SMB1 (Small nuclear ribonucleoprotein-associated protein B), Saccharomyces cerevisiae [P40018]

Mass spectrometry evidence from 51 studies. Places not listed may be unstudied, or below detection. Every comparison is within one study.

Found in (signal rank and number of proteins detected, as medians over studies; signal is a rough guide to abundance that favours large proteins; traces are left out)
* meiotic cells; no. 1400 of 2600 (1 study)
* cultured cells; no. 1700 of 3600 (44 studies, middle half 1300 to 2100)

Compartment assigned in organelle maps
* nucleus; yeast cells

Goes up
* BY4741 yeast cells; NatB catalytic subunit (naa20) knockout vs wild type, both in synthetic complete medium at 30 °C: 1.6-fold (n=4)

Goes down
* chromatin fraction of alpha-factor G1-arrested Saccharomyces cerevisiae cells; Zeocin vs untreated, in wild-type cells: 1.8-fold (n=3)

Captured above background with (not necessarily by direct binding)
* anti-HA pull-downs from Saccharomyces cerevisiae cell lysates; HA-PUB1 WT pull-down vs background control pull-down: 8.1-fold (n=5)
* anti-HA pull-downs from Saccharomyces cerevisiae cell lysates; HA-PUB1 mutant N pull-down vs background control pull-down: 3.6-fold (n=5)
* TAP-tag purifications from Saccharomyces cerevisiae cells vs total protein extract of Saccharomyces cerevisiae cells; Lsm7-TAP pull-down vs total extract: quantified only in Lsm7 pull-down (n=3)
* TAP pull-downs from Saccharomyces cerevisiae BY4741 cells grown in YPD; Prp43-TAP pull-down vs untagged control pull-down: 42-fold (n=4)
* anti-FLAG pull-downs from Saccharomyces cerevisiae cells; FLAG-tagged Jlp2 pull-down vs HA-tagged Jlp2 control: 13-fold (n=4)